## Flavobacterium johnsoniae Fjoh_2201 Leucine dehydrogenase [A5FHT8]

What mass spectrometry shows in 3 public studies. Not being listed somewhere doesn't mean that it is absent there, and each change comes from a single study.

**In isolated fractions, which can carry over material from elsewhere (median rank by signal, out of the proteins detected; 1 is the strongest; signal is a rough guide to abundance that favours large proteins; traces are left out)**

* cultured cells, soluble fraction; no. 68 of 2400 (1 study)
* cultured cells, outer membrane; no. 79 of 1800 (1 study)
* cultured cells, membranes; no. 140 of 1700 (2 studies, 120 to 150)
* cultured cells, culture medium; no. 150 of 1200 (1 study)